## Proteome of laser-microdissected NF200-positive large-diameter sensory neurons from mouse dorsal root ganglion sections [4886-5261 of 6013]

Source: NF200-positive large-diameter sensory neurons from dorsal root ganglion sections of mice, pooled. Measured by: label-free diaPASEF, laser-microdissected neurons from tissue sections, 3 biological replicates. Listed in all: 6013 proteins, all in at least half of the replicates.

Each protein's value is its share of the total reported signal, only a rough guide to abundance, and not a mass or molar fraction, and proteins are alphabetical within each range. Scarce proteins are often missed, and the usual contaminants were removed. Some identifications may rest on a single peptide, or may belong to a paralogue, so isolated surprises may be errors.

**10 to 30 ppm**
gene	accession	description
2310061I04Rik	B8JJ69	RIKEN cDNA 2310061I04 gene
Abca8b	Q8K440	ABC-type organic anion transporter ABCA8B
Abcb7	Q61102	Iron-sulfur clusters transporter ABCB7, mitochondrial
Abcd1	P48410	ATP-binding cassette sub-family D member 1
Abhd17b	Q7M759	Alpha/beta hydrolase domain-containing protein 17B
Acot8	P58137	Acyl-coenzyme A thioesterase 8
Acy1	Q99JW2	Aminoacylase-1
Adcy9	P51830	Adenylate cyclase type 9
Adprs	Q8CG72	ADP-ribosylhydrolase ARH3
Akap1	O08715	A-kinase anchor protein 1, mitochondrial
Akap10	O88845	A-kinase anchor protein 10, mitochondrial
Akap11	E9Q777	A kinase (PRKA) anchor protein 11
Akr1b8	P45377	Aldose reductase-related protein 2
Alg1	Q921Q3	Chitobiosyldiphosphodolichol beta-mannosyltransferase
Alg11	Q3TZM9	GDP-Man:Man(3)GlcNAc(2)-PP-Dol alpha-1,2-mannosyltransferase
Ambra1	A2AH22	Activating molecule in BECN1-regulated autophagy protein 1
Amn1	B8JKV0	Protein AMN1 homolog
Anapc1	P53995	Anaphase-promoting complex subunit 1
Anapc2	Q8BZQ7	Anaphase-promoting complex subunit 2
Anapc7	Q9WVM3	Anaphase-promoting complex subunit 7
Ap5m1	Q8BJ63	AP-5 complex subunit mu-1
Ap5z1	Q3U829	AP-5 complex subunit zeta-1
Apbb1	Q9QXJ1	Amyloid beta precursor protein binding family B member 1
Apc	Q61315	Adenomatous polyposis coli protein
Aprt	P08030	Adenine phosphoribosyltransferase
Arhgap12	Q8C0D4	Rho GTPase-activating protein 12
Arhgdib	Q61599	Rho GDP-dissociation inhibitor 2
Arhgef6	Q8K4I3	Rho guanine nucleotide exchange factor 6
Arih2	Q9Z1K6	E3 ubiquitin-protein ligase ARIH2
Armt1	A6H630	Damage-control phosphatase ARMT1
Arpp21	Q9DCB4	cAMP-regulated phosphoprotein 21
Arxes1/Arxes2	C0HK79	Adipocyte-related X-chromosome expressed sequence 1
Asb13	Q8VBX0	Ankyrin repeat and SOCS box protein 13
Ascc1	Q9D8Z1	Activating signal cointegrator 1 complex subunit 1
Astn1	Q61137	Astrotactin-1
Astn2	Q80Z10	Astrotactin-2
Atp5f1d	Q9D3D9	ATP synthase F(1) complex subunit delta, mitochondrial
Atrn	Q9WU60	Attractin
Azgp1	Q64726	Zinc-alpha-2-glycoprotein
Bad	Q61337	Bcl2-associated agonist of cell death
Bag4	Q8CI61	BAG family molecular chaperone regulator 4
Bcas1	Q80YN3	Breast carcinoma-amplified sequence 1 homolog
Bet1	O35623	BET1 homolog
Bfar	Q8R079	Bifunctional apoptosis regulator
Bltp3b	A2RSJ4	Bridge-like lipid transfer protein family member 3B
Bola3	Q8CEI1	BolA-like protein 3
Bop1	P97452	Ribosome biogenesis protein BOP1
C1galt1	Q9JJ06	Glycoprotein-N-acetylgalactosamine 3-beta-galactosyltransferase 1
Cacna1a	P97445	Voltage-dependent P/Q-type calcium channel subunit alpha-1A
Calcoco1	Q8CGU1	Calcium-binding and coiled-coil domain-containing protein 1
Camk1	Q91YS8	Calcium/calmodulin-dependent protein kinase type 1
Camk2b	P28652	Calcium/calmodulin-dependent protein kinase type II subunit beta
Camkk1	Q8VBY2	Calcium/calmodulin-dependent protein kinase kinase 1
Carmil1	Q6EDY6	F-actin-uncapping protein LRRC16A
Cask	O70589	Peripheral plasma membrane protein CASK
Casp1	P29452	Caspase-1
Casp9	Q8C3Q9	Caspase-9
Cav1	P49817	Caveolin-1
Cav2	Q9WVC3	Caveolin-2
Ccdc136	Q3TVA9	Coiled-coil domain-containing protein 136
Ccdc28a	Q8CEI3	Coiled-coil domain containing 28A
Ccdc50	Q810U5	Coiled-coil domain-containing protein 50
Ccdc97	Q9DBT3	Coiled-coil domain-containing protein 97
Ccm2	Q8K2Y9	Cerebral cavernous malformations protein 2 homolog
Ccser2	Q3UHI0	Serine-rich coiled-coil domain-containing protein 2
Ccz1	Q8C1Y8	Vacuolar fusion protein CCZ1 homolog
Cdc42ep1	Q91W92	Cdc42 effector protein 1
Cdc42ep2	Q8JZX9	Cdc42 effector protein 2
Cdh15	P33146	Cadherin-15
Cdh6	P97326	Cadherin-6
Cdk13	Q69ZA1	Cyclin-dependent kinase 13
Cdkn2d	Q60773	Cyclin-dependent kinase 4 inhibitor D
Cep152	A2AUM9	Centrosomal protein of 152 kDa
Chml	Q9QZD5	Rab proteins geranylgeranyltransferase component A 2
Chmp6	P0C0A3	Charged multivesicular body protein 6
Chp2	Q9D869	Calcineurin B homologous protein 2
Chst2	Q80WV3	Carbohydrate sulfotransferase 2
Clcc1	Q99LI2	Chloride channel CLIC-like protein 1
Clip4	Q8CI96	CAP-Gly domain-containing linker protein 4
Cnot11	Q9CWN7	CCR4-NOT transcription complex subunit 11
Cox16	Q9CR63	Cytochrome c oxidase assembly protein COX16 homolog, mitochondrial
Cpne4	Q8BLR2	Copine-4
Crabp1	P62965	Cellular retinoic acid-binding protein 1
Creld2	Q9CYA0	Protein disulfide isomerase Creld2
Cryzl2	Q3UNZ8	Quinone oxidoreductase-like protein 2
Ctc1	Q5SUQ9	CST complex subunit CTC1
Ctdp1	Q7TSG2	RNA polymerase II subunit A C-terminal domain phosphatase
Cwc25	Q9DBF7	Pre-mRNA-splicing factor CWC25 homolog
Cyp2s1	Q9DBX6	Cytochrome P450 2S1
Dck	P43346	Deoxycytidine kinase
Dcp2	Q9CYC6	m7GpppN-mRNA hydrolase
Ddx27	Q921N6	Probable ATP-dependent RNA helicase DDX27
Ddx39a	Q8VDW0	ATP-dependent RNA helicase DDX39A
Ddx56	Q9D0R4	Probable ATP-dependent RNA helicase DDX56
Dennd4a	E9Q8V6	DENN/MADD domain containing 4A
Dgkg	Q91WG7	Diacylglycerol kinase gamma
Dgkq	Q6P5E8	Diacylglycerol kinase theta
Dhrs7b	Q99J47	Dehydrogenase/reductase SDR family member 7B
Dhx16	G3X8X0	RNA helicase
Disp2	Q8CIP5	Protein dispatched homolog 2
Dlg4	Q62108	Disks large homolog 4
Dnaaf10	Q8BGF3	Dynein axonemal assembly factor 10
Dnajc11	Q5U458	DnaJ homolog subfamily C member 11
Dnajc15	Q78YY6	DnaJ homolog subfamily C member 15
Dnajc21	E9Q8D0	DnaJ homolog subfamily C member 21
Dop1a	Q8BL99	Protein DOP1A
Dpcd	Q8BPA8	Protein DPCD
Dpyd	Q8CHR6	Dihydropyrimidine dehydrogenase [NADP(+)]
Dyrk1a	Q61214	Dual specificity tyrosine-phosphorylation-regulated kinase 1A
Eeig1	Q78T81	Early estrogen-induced gene 1 protein
Elp6	Q8BK75	Elongator complex protein 6
Eny2	Q9JIX0	Transcription and mRNA export factor ENY2
Erc2	Q6PH08	ERC protein 2
Ercc4	Q9QZD4	DNA repair endonuclease XPF
Esam	Q925F2	Endothelial cell-selective adhesion molecule
Exosc10	P56960	Exosome complex component 10
Exosc7	Q9D0M0	Exosome complex exonuclease RRP42
Fahd1	Q8R0F8	Oxaloacetate tautomerase FAHD1, mitochondrial
Fam107b	Q3TGF2	Protein FAM107B
Fam185a	Q7TPD2	Protein FAM185A
Fastkd2	Q922E6	FAST kinase domain-containing protein 2, mitochondrial
Fbln2	P37889	Fibulin-2
Fbxo32	Q9CPU7	F-box only protein 32
Fen1	P39749	Flap endonuclease 1
Fez1	Q8K0X8	Fasciculation and elongation protein zeta-1
Frmpd4	A2AFR3	FERM and PDZ domain-containing protein 4
Ftsj3	Q9DBE9	pre-rRNA 2'-O-ribose RNA methyltransferase FTSJ3
Fv1	P70213	Friend virus susceptibility protein 1
Gbp3	Q61107	Guanylate-binding protein 3
Gcnt2	P97402	N-acetyllactosaminide beta-1,6-N-acetylglucosaminyl-transferase
Gfra1	P97785	GDNF family receptor alpha-1
Ggps1	Q9WTN0	Geranylgeranyl pyrophosphate synthase
Glmn	Q8BZM1	Glomulin
Gm55359	A0A2I3BQS8	Predicted gene, 55359
Gnb4	P29387	Guanine nucleotide-binding protein subunit beta-4
Golga7	Q91W53	Golgin subfamily A member 7
Gpc1	Q9QZF2	Glypican-1
Gpsm2	Q8VDU0	G-protein-signaling modulator 2
Gramd1a	Q8VEF1	Protein Aster-A
Grin1	P35438	Glutamate receptor ionotropic, NMDA 1
Grn	P28798	Progranulin
Gsdme	Q9Z2D3	Gasdermin-E
Gstt2	Q61133	Glutathione S-transferase theta-2
Gtf2a1	Q99PM3	Transcription initiation factor IIA subunit 1
H6pd	Q8CFX1	GDH/6PGL endoplasmic bifunctional protein
Hace1	Q3U0D9	E3 ubiquitin-protein ligase HACE1
Hacl1	Q9QXE0	2-hydroxyacyl-CoA lyase 1
Hcn1	O88704	Potassium/sodium hyperpolarization-activated cyclic nucleotide-gated channel 1
Hlcs	Q920N2	Biotin--protein ligase
Hook1	Q8BIL5	Protein Hook homolog 1
Htatip2	Q9Z2G9	Protein HTATIP2
Ift22	Q9DAI2	Intraflagellar transport protein 22 homolog
Igsf3	Q6ZQA6	Immunoglobulin superfamily member 3
Igsf8	Q8R366	Immunoglobulin superfamily member 8
Iigp1	Q9QZ85	Interferon-inducible GTPase 1
Inip	Q3TXT3	SOSS complex subunit C
Ints3	Q7TPD0	Integrator complex subunit 3
Ints5	Q8CHT3	Integrator complex subunit 5
Ints7	Q7TQK1	Integrator complex subunit 7
Isy1	Q69ZQ2	Pre-mRNA-splicing factor ISY1 homolog
Itfg2	Q91WI7	KICSTOR complex protein ITFG2
Itgb8	Q0VBD0	Integrin beta-8
Kcnh2	O35219	Voltage-gated inwardly rectifying potassium channel KCNH2
Kifbp	Q6ZPU9	KIF-binding protein
Klhl20	Q8VCK5	Kelch-like protein 20
Kptn	Q8VCX6	KICSTOR complex protein kaptin
Ksr1	Q61097	Kinase suppressor of Ras 1
Lamtor4	Q8CF66	Ragulator complex protein LAMTOR4
Larp1b	F6U5V1	La ribonucleoprotein 1B
Las1l	A2BE28	Ribosomal biogenesis protein LAS1L
Lbr	Q3U9G9	Delta(14)-sterol reductase LBR
Ldb3	Q9JKS4	LIM domain-binding protein 3
Lmf2	Q8C3X8	Lipase maturation factor 2
Lrch3	Q8BVU0	DISP complex protein LRCH3
Lrrc49	Q91YK0	Leucine-rich repeat-containing protein 49
Lrrc57	Q9D1G5	Leucine-rich repeat-containing protein 57
Lrrtm1	Q8K377	Leucine-rich repeat transmembrane neuronal protein 1
Lsamp	Q8BLK3	Limbic system-associated membrane protein
Lyplal1	Q3UFF7	Lysophospholipase-like protein 1
Lyst	P97412	Lysosomal-trafficking regulator
Lzic	Q8K3C3	Protein LZIC
Lztfl1	Q9JHQ5	Leucine zipper transcription factor-like protein 1
Map3k7	Q62073	Mitogen-activated protein kinase kinase kinase 7
Map4k4	P97820	Mitogen-activated protein kinase kinase kinase kinase 4
Map4k5	Q8BPM2	Mitogen-activated protein kinase kinase kinase kinase 5
Mapk8ip2	Q9ERE9	C-Jun-amino-terminal kinase-interacting protein 2
Mark3	Q03141	MAP/microtubule affinity-regulating kinase 3
Mcub	Q810S1	Calcium uniporter regulatory subunit MCUb, mitochondrial
Mettl3	Q8C3P7	N(6)-adenosine-methyltransferase catalytic subunit METTL3
Mfap5	Q9QZJ6	Microfibrillar-associated protein 5
Mib2	Q8R516	E3 ubiquitin-protein ligase MIB2
Micall2	Q3TN34	MICAL-like protein 2
Mindy2	Q6PDI6	Ubiquitin carboxyl-terminal hydrolase MINDY-2
Mmaa	Q8C7H1	Methylmalonic aciduria type A homolog, mitochondrial
Mon1a	Q6PDG8	Vacuolar fusion protein MON1 homolog A
Mrc1	Q61830	Macrophage mannose receptor 1
Mrpl14	Q9D1I6	Large ribosomal subunit protein uL14m
Mrpl27	Q99N92	Large ribosomal subunit protein bL27m
Mrpl35	Q9CQL6	Large ribosomal subunit protein bL35m
Mrto4	Q9D0I8	mRNA turnover protein 4 homolog
Mvd	Q99JF5	Diphosphomevalonate decarboxylase
Myadm	O35682	Myeloid-associated differentiation marker
Naa16	Q9DBB4	N-alpha-acetyltransferase 16, NatA auxiliary subunit
Nckap5l	Q6GQX2	Nck-associated protein 5-like
Ndfip1	Q8R0W6	NEDD4 family-interacting protein 1
Nelfa	Q8BG30	Negative elongation factor A
Nkiras2	Q9CR56	NF-kappa-B inhibitor-interacting Ras-like protein 2
Nln	Q91YP2	Neurolysin, mitochondrial
Npl	Q9DCJ9	N-acetylneuraminate lyase
Nr3c1	P06537	Glucocorticoid receptor
Nt5e	Q61503	5'-nucleotidase
Ntng2	Q8R4F1	Netrin-G2
Nuak1	Q641K5	NUAK family SNF1-like kinase 1
Nudt2	P56380	Bis(5'-nucleosyl)-tetraphosphatase [asymmetrical]
Nudt9	Q8BVU5	ADP-ribose pyrophosphatase, mitochondrial
Nup188	Q6ZQH8	Nucleoporin NUP188
Nup58	Q8R332	Nucleoporin p58/p45
Nwd2	Q6P5U7	NACHT and WD repeat domain-containing protein 2
Nxt2/Nxt1	Q3UNA4	NTF2-related export protein 2
Ogfod1	Q3U0K8	Prolyl 3-hydroxylase OGFOD1
Ophn1	Q99J31	Oligophrenin-1
Osbpl11	Q8CI95	Oxysterol-binding protein-related protein 11
Osbpl6	Q8BXR9	Oxysterol-binding protein-related protein 6
Otud7a	Q8R554	OTU domain-containing protein 7A
P06344	P06344	H-2 class II histocompatibility antigen, A-U beta chain
Pacsin3	Q99JB8	Protein kinase C and casein kinase II substrate protein 3
Palld	Q9ET54	Palladin
Papola	Q61183	Poly(A) polymerase alpha
Pard3	Q99NH2	Partitioning defective 3 homolog
Parl	Q5XJY4	Presenilin-associated rhomboid-like protein, mitochondrial
Parn	Q8VDG3	Poly(A)-specific ribonuclease PARN
Parp12	Q8BZ20	Protein mono-ADP-ribosyltransferase PARP12
Parp9	Q8CAS9	Protein mono-ADP-ribosyltransferase PARP9
Pcdha4	O88689	Protocadherin alpha-4
Pdcl3	Q8BVF2	Phosducin-like protein 3
Pde11a	P0C1Q2	Dual 3',5'-cyclic-AMP and -GMP phosphodiesterase 11A
Pdp2	Q504M2	[Pyruvate dehydrogenase [acetyl-transferring]]-phosphatase 2, mitochondrial
Pds5a	Q6A026	Sister chromatid cohesion protein PDS5 homolog A
Peg3	Q3URU2	Paternally-expressed gene 3 protein
Pex6	Q99LC9	Peroxisomal ATPase PEX6
Pgbd5	D3YZI9	PiggyBac transposable element-derived protein 5
Pgm2	Q7TSV4	Phosphopentomutase
Phaf1	Q922R1	Phagosome assembly factor 1
Piezo2	Q8CD54	Piezo-type mechanosensitive ion channel component 2
Pigb	Q9JJQ0	GPI alpha-1,2-mannosyltransferase 3
Pkn2	Q8BWW9	Serine/threonine-protein kinase N2
Plekhg5	Q66T02	Pleckstrin homology domain-containing family G member 5
Plekhm3	Q8BM47	Pleckstrin homology domain-containing family M member 3
Polr2j	O08740	DNA-directed RNA polymerase II subunit RPB11
Polr3d	Q91WD1	DNA-directed RNA polymerase III subunit RPC4
Polr3g	Q6NXY9	DNA-directed RNA polymerase III subunit RPC7
Ppfia4	B8QI36	Liprin-alpha 4
Ppfibp1	Q8C8U0	Liprin-beta-1
Ppp1r13l	Q5I1X5	RelA-associated inhibitor
Ppp4r2	Q0VGB7	Serine/threonine-protein phosphatase 4 regulatory subunit 2
Ppp4r3a	Q6P2K6	Serine/threonine-protein phosphatase 4 regulatory subunit 3A
Prcp	Q7TMR0	Lysosomal Pro-X carboxypeptidase
Prex1	Q69ZK0	Phosphatidylinositol 3,4,5-trisphosphate-dependent Rac exchanger 1 protein
Prkaa2	Q8BRK8	5'-AMP-activated protein kinase catalytic subunit alpha-2
Prkag1	O54950	5'-AMP-activated protein kinase subunit gamma-1
Prmt9	Q3U3W5	Protein arginine N-methyltransferase 9
Prpf39	Q8K2Z2	Pre-mRNA-processing factor 39
Prxl2b	Q9DB60	Prostamide/prostaglandin F synthase
Ptpn12	P35831	Tyrosine-protein phosphatase non-receptor type 12
Ptpn13	Q64512	Tyrosine-protein phosphatase non-receptor type 13
Ptpn9	O35239	Tyrosine-protein phosphatase non-receptor type 9
Ptpra	P18052	Receptor-type tyrosine-protein phosphatase alpha
Q9D937	Q9D937	Uncharacterized protein C11orf98 homolog
Rab11fip2	G3XA57	Rab11 family-interacting protein 2
Rab27a	Q9ERI2	Ras-related protein Rab-27A
Rab3ip	Q68EF0	Rab-3A-interacting protein
Rapgef1	A0A5F8MPI9	Rap guanine nucleotide exchange factor (GEF) 1
Rb1cc1	Q9ESK9	RB1-inducible coiled-coil protein 1
Rbm15b	Q6PHZ5	Putative RNA-binding protein 15B
Rbm27	Q5SFM8	RNA-binding protein 27
Rbm28	Q8CGC6	RNA-binding protein 28
Rbm33	Q9CXK9	RNA-binding protein 33
Rbm5	Q91YE7	RNA-binding protein 5
Rfc2	Q9WUK4	Replication factor C subunit 2
Rgcc	Q9DBX1	Regulator of cell cycle RGCC
Rhob	P62746	Rho-related GTP-binding protein RhoB
Ric3	Q8BPM6	Protein RIC-3
Rint1	Q8BZ36	RAD50-interacting protein 1
Rmnd1	Q8CI78	Required for meiotic nuclear division protein 1 homolog
Rnf20	Q5DTM8	E3 ubiquitin-protein ligase BRE1A
Rnf7	Q9WTZ1	RING-box protein 2
Rock1	P70335	Rho-associated protein kinase 1
Rpa3	Q9CQ71	Replication protein A 14 kDa subunit
Rpf2	Q9JJ80	Ribosome production factor 2 homolog
Rpp30	O88796	Ribonuclease P protein subunit p30
Rprd2	Q6NXI6	Regulation of nuclear pre-mRNA domain-containing protein 2
S100a14	Q9D2Q8	Protein S100-A14
Sash1	P59808	SAM and SH3 domain-containing protein 1
Scamp2	Q9ERN0	Secretory carrier-associated membrane protein 2
Scd1	P13516	Acyl-CoA desaturase 1
Scyl2	Q8CFE4	SCY1-like protein 2
Sec24d	Q6NXL1	Sec24 related gene family, member D (S. cerevisiae)
Selenop	P70274	Selenoprotein P
Sema4f	Q9Z123	Semaphorin-4F
Sema5a	Q62217	Semaphorin-5A
Senp3	Q9EP97	Sentrin-specific protease 3
Septin10	Q8C650	Septin-10
Septin3	Q9Z1S5	Neuronal-specific septin-3
Septin6	Q9R1T4	Septin-6
Serpinb9	O08797	Leukocyte elastase inhibitor
Sharpin	Q91WA6	Sharpin
Slc15a4	Q91W98	Solute carrier family 15 member 4
Slc25a32	Q8BMG8	Solute carrier family 25 member 32
Slc25a54	B1AUS6	Solute carrier family 25, member 54
Smarca2	Q6DIC0	SWI/SNF-related matrix-associated actin-dependent regulator of chromatin subfamily A member 2
Smg6	P61406	Telomerase-binding protein EST1A
Snrk	Q8VDU5	SNF-related serine/threonine-protein kinase
Snx25	Q3ZT31	Sorting nexin-25
Soat1	Q61263	Sterol O-acyltransferase 1
Sod3	O09164	Extracellular superoxide dismutase [Cu-Zn]
Sorbs3	Q9R1Z8	Vinexin
Sowahc	Q8C0J6	Ankyrin repeat domain-containing protein SOWAHC
Spast	Q9QYY8	Spastin
Spg11	Q3UHA3	Spatacsin
Ss18l1	Q8BW22	Calcium-responsive transactivator
Stk16	O88697	Serine/threonine-protein kinase 16
Stk38l	Q7TSE6	Serine/threonine-protein kinase 38-like
Stn1	Q8K2X3	CST complex subunit STN1
Stxbp5l	Q5DQR4	Syntaxin-binding protein 5-like
Sugp1	Q8CH02	SURP and G-patch domain-containing protein 1
Sun2	Q8BJS4	SUN domain-containing protein 2
Surf6	P70279	Surfeit locus protein 6
Swap70	Q6A028	Switch-associated protein 70
Syt4	P40749	Synaptotagmin-4
Szt2	A2A9C3	KICSTOR complex protein SZT2
Taok2	Q6ZQ29	Serine/threonine-protein kinase TAO2
Tbc1d22b	Q80VE5	TBC1 domain family, member 22B
Thoc3	Q8VE80	THO complex subunit 3
Tinagl1	Q99JR5	Tubulointerstitial nephritis antigen-like
Tmed5	Q9CXE7	Transmembrane emp24 domain-containing protein 5
Tmem120a	Q8C1E7	Transmembrane protein 120A
Tmem143	Q8VD26	Transmembrane protein 143
Tmem160	Q9D938	Transmembrane protein 160
Tmem175	Q9CXY1	Endosomal/lysosomal proton channel TMEM175
Tmem50b	Q9D1X9	Transmembrane protein 50B
Tmem53	Q9D0Z3	Transmembrane protein 53
Tmsb4x	P20065	Thymosin beta-4
Tnfrsf21	Q9EPU5	Tumor necrosis factor receptor superfamily member 21
Tnip1	Q9WUU8	TNFAIP3-interacting protein 1
Toe1	Q9D2E2	Target of EGR1 protein 1
Trak1	Q6PD31	Trafficking kinesin-binding protein 1
Trappc13	Q3TIR1	Trafficking protein particle complex subunit 13
Trpc4ap	Q9JLV2	Short transient receptor potential channel 4-associated protein
Trrap	Q80YV3	Transformation/transcription domain-associated protein
Tspan13	Q9D8C2	Tetraspanin-13
Ttc33	Q9D6K7	Tetratricopeptide repeat protein 33
Tti1	Q91V83	TELO2-interacting protein 1 homolog
Tut7	Q5BLK4	Terminal uridylyltransferase 7
Ube2v1	Q9CZY3	Ubiquitin-conjugating enzyme E2 variant 1
Ubr1	O70481	E3 ubiquitin-protein ligase UBR1
Ubr5	Q80TP3	E3 ubiquitin-protein ligase UBR5
Ugcg	O88693	Ceramide glucosyltransferase
Usp24	B1AY13	Ubiquitin carboxyl-terminal hydrolase 24
Usp46/Usp12	P62069	Ubiquitin carboxyl-terminal hydrolase 46
Vps13b	Q80TY5	Intermembrane lipid transfer protein VPS13B
Vps13c	Q8BX70	Intermembrane lipid transfer protein VPS13C
Vps8	Q0P5W1	Vacuolar protein sorting-associated protein 8 homolog
Wdr53	Q9DB94	WD repeat-containing protein 53
Wwp2	Q9DBH0	NEDD4-like E3 ubiquitin-protein ligase WWP2
Yap1	P46938	Transcriptional coactivator YAP1
Yipf5	Q9EQQ2	Protein YIPF5
Yy1	Q00899	Transcriptional repressor protein YY1
Zbtb20	Q8K0L9	Zinc finger and BTB domain-containing protein 20
Zc3h18	Q0P678	Zinc finger CCCH domain-containing protein 18
Zc3h4	Q6ZPZ3	Zinc finger CCCH domain-containing protein 4
Zdhhc2	P59267	Palmitoyltransferase ZDHHC2
Zfpl1	Q9DB43	Zinc finger protein-like 1
Zmiz1	Q6P1E1	Zinc finger MIZ domain-containing protein 1
Znf512	Q69Z99	Zinc finger protein 512
Znf598	Q80YR4	E3 ubiquitin-protein ligase ZNF598
Zng1	Q8VEH6	Zinc-regulated GTPase metalloprotein activator 1